# Smarcc1 SWI/SNF related, matrix associated, actin dependent regulator of chromatin, subfamily c, member 1, Rattus norvegicus [A0A0G2K9D6]

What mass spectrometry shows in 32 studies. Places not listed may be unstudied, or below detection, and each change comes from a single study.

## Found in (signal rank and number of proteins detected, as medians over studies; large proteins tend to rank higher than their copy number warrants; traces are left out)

- NR8383 cells — no. 320 of 6000 (1 study)
- heart primordium — no. 580 of 7200 (1 study)
- thymus — no. 450 of 3800 (1 study)
- primitive heart tube — no. 890 of 7100 (1 study)
- astrocytes — no. 660 of 3700 (1 study)
- R28 cells — no. 880 of 4200 (1 study)
- PC12 cells — no. 1300 of 3600 (1 study)
- ovary — no. 1200 of 2400 (1 study)
- cardiomyocytes — no. 1800 of 4700 (2 studies, 1700 to 1900)
- RCS cells — no. 1600 of 3400 (1 study)
- INS-1 cells — no. 2000 of 5000 (1 study)
- heart — no. 2700 of 6400 (3 studies, 2500 to 2800)
- atrial cardiomyocytes — no. 2300 of 4400 (1 study)
- testis — no. 2400 of 4400 (2 studies, 1900 to 2900)
- neurointermediate lobe of pituitary — no. 3200 of 7400 (2 studies, 2000 to 4500)
- INS-1E cells — no. 3900 of 10000 (1 study)
- bone marrow mesenchymal stromal cells — no. 3400 of 7300 (1 study)
- spermatids — no. 2900 of 4200 (1 study)
- Sertoli cells — no. 3100 of 4400 (1 study)
- cultured neuronal cells — no. 3800 of 6300 (1 study)
- spinal cord — no. 4400 of 7100 (1 study)
- glomerulus — no. 4200 of 6200 (1 study)
- kidney — no. 4700 of 7600 (2 studies, 4600 to 4900)
- hippocampus — no. 5000 of 7300 (2 studies, 3800 to 6200)

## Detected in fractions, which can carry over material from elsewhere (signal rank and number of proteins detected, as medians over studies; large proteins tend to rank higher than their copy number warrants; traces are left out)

- INS-1E cells, nucleus — no. 1400 of 9300 (1 study)

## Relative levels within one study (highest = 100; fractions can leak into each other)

- fractions of INS-1E cells: nucleus 100, membranes 26, whole 17, cytoplasm 3

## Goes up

- colonic epithelial cells isolated from male Wistar Munich rats | bile acid diet (1% w/w, 10 days) vs control diet | 1.3x (n=5)

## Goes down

- rat INS-1E insulinoma cells | thapsigargin 200 nM (24 h) vs untreated | 1.3x (n=2)

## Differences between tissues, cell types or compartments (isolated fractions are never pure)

- Rattus norvegicus INS-1E cells | cytoplasm vs total lysate | 7.8x lower (n=3)
- Rattus norvegicus INS-1E cells | nucleus vs total lysate | 5.4x higher (n=3)

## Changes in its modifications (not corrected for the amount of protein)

- S327 phosphorylation (D3ZJU5): differentiated rat L6 myotubes | hyperosmotic stress vs untreated | 4.6x lower (n=3)
- S329 phosphorylation (D3ZJU5): differentiated rat L6 myotubes | hyperosmotic stress vs untreated | 4.6x lower (n=3)
- S821 phosphorylation (A0A0G2K9D6): rat cardiac cells in an in vitro model of myocardial hypertrophy and fibrosis | myocardial hypertrophy and fibrosis model vs control | 2.1x lower (n=3)